== Arabidopsis thaliana At4g25300 (SRG1-like protein) [AT4G25300] ==

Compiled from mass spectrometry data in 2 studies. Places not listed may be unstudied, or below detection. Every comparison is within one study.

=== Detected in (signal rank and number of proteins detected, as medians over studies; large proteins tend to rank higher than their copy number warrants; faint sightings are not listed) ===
  leaf — #2100 of 3700 (1 study)

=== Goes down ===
  nitrogen starvation vs control with nitrogen, in Arabidopsis thaliana Col-0 plants: 2.6-fold (n=4)
  nitrogen starvation vs control with nitrogen, in atg5 knockout, in Arabidopsis thaliana plants: 3.1-fold (n=4)
  nitrogen starvation vs control with nitrogen, in atg7 knockout, in Arabidopsis thaliana plants: 4.1-fold (n=4)
  nitrogen starvation vs control with nitrogen, in atg8 nine-gene mutant, in Arabidopsis thaliana plants: 2.1-fold (n=4)